Mus musculus Phox2b (Paired mesoderm homeobox protein 2B)

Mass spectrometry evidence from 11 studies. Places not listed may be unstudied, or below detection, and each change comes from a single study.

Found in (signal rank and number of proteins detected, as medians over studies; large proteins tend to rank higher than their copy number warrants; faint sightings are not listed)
Neuro-2a cells — #2300 of 5200 (2 studies, 1100 to 3500)
neural progenitor cells — #2600 of 6300 (1 study)
cytotoxic T cells — #3000 of 6800 (2 studies, 2800 to 3200)
NSC-34 cells — #3100 of 6300 (1 study)
neuroblastoma tumor — #4300 of 8200 (2 studies, 3800 to 4800)

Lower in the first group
4 weeks vs 1 week of age [brain of C57BL/6J mice]: 1.6× (n=9)

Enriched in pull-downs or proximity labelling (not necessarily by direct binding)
Biotin-pd7SK pull-down vs scrambled Biotin-scr control [streptavidin pull-downs with biotinylated RNA oligonucleotides from lysate of mouse NSC-34 cells]: quantified only in 7SK pull-down (n=3)

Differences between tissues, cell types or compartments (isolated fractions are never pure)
cranial vs spinal motor neurons, both untreated at 0 h [Mus musculus]: 5.1× higher (n=2)